Title: Mus musculus P04944, Ig kappa chain V-VI region NQ5-78.2.6

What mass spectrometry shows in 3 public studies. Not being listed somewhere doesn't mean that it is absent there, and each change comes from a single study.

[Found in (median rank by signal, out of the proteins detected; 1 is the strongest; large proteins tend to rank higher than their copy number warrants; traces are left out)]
  synovial fluid | rank 900 of 2000 (1 study)
  cecum | rank 2500 of 4200 (1 study)

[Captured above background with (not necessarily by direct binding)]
  anti-FLAG pull-downs from testis nuclear extracts of adult mice; Flag-EZH1 pull-down vs untagged control: quantified only in EZH1-Flag (n=3)